# Rattus norvegicus Kctd3, Potassium channel tetramerization domain containing 3

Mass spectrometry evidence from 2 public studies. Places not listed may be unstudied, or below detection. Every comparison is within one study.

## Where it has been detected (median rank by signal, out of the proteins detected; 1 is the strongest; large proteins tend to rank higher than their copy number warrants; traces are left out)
  INS-1E cells | no. 5400 of 10000 (1 study)
  primitive heart tube | no. 4800 of 7100 (1 study)

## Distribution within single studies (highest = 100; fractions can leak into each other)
  fractions of INS-1E cells: nucleus 100, membranes 48, cytoplasm 35, whole 35

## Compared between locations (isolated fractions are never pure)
  nucleus vs total lysate — Rattus norvegicus INS-1E cells — 2.6× higher (n=3)